C4B63_306g12 (Glucose-6-phosphate 1-dehydrogenase) in Trypanosoma cruzi

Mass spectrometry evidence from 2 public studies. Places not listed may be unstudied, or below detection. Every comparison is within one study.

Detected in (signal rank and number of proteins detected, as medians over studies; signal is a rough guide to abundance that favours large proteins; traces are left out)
* cultured cells (Trypanosoma cruzi with Rattus norvegicus); no. 98 of 3100 (1 study)
* cultured cells; no. 140 of 3200 (1 study)

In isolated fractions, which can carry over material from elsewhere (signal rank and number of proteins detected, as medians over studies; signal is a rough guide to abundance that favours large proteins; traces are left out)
* cultured cells, soluble fraction; no. 210 of 2000 (1 study)

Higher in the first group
* metacyclic trypomastigotes vs epimastigotes — Trypanosoma cruzi Sylvio X10 metacyclic trypomastigotes purified from culture vs Trypanosoma cruzi Sylvio X10 epimastigotes from axenic culture — 1.8-fold (n=4)